# Arabidopsis thaliana GRP3S Glycine-rich protein 3 short isoform

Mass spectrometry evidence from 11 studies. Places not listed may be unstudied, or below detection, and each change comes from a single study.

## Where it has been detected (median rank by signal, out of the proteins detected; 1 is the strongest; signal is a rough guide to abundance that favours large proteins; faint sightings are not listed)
• seedling	no. 820 of 4300 (7 studies, 110 to 2600)
• seedling (Arabidopsis thaliana with Actinacidiphila cocklensis)	no. 1200 of 2400 (1 study)
• seedling (Arabidopsis thaliana with Actinacidiphila bryophytorum)	no. 1400 of 2400 (1 study)
• whole plant	no. 6400 of 10000 (1 study)

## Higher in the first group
• cold acclimation vs non-acclimated, in apoplastic cell wall-associated proteins extracted with CaCl2 from rosettes of Arabidopsis thaliana accession Col-0: 3.6-fold (n=4)
• carbon starvation vs control with carbon, in Arabidopsis thaliana Col-0 plants: 2.3-fold (n=4)

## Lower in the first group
• 8 h white light vs 0 h (etiolated), in whole seedlings of Arabidopsis thaliana Col-0 grown 3 days in the dark: 2.1-fold (n=3)
• 12 h white light vs 0 h (etiolated), in whole seedlings of Arabidopsis thaliana Col-0 grown 3 days in the dark: 2.1-fold (n=3)
• 24 h white light vs 0 h (etiolated), in whole seedlings of Arabidopsis thaliana Col-0 grown 3 days in the dark: 5.8-fold (n=3)
• 72 h white light vs 0 h (etiolated), in whole seedlings of Arabidopsis thaliana Col-0 grown 3 days in the dark: 4.2-fold (n=3)
• 96 h white light vs 0 h (etiolated), in whole seedlings of Arabidopsis thaliana Col-0 grown 3 days in the dark: 4.1-fold (n=3)
• nitrogen starvation vs control with nitrogen, in Arabidopsis thaliana Col-0 plants: 2-fold (n=4)
• carbon starvation vs control with carbon, in atg5 knockout, in Arabidopsis thaliana plants: 3.2-fold (n=4)
• nitrogen starvation vs control with nitrogen, in atg5 knockout, in Arabidopsis thaliana plants: 8.1-fold (n=4)
• carbon starvation vs control with carbon, in atg7 knockout, in Arabidopsis thaliana plants: 7.3-fold (n=4); this study has 2 more such comparisons